Rattus norvegicus Adamtsl5 (ADAMTS-like 5) [A0A8I6GJQ1]

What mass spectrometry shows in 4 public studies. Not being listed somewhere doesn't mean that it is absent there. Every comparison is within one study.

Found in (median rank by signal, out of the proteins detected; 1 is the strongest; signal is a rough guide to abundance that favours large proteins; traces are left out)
heart	#2200 of 6400 (3 studies, 2000 to 4400)
glomerulus	#2600 of 6200 (1 study)

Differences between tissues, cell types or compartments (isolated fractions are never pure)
tubules vs glomeruli, after ex vivo perifusion — Rattus norvegicus — quantified only in glomeruli (n=3)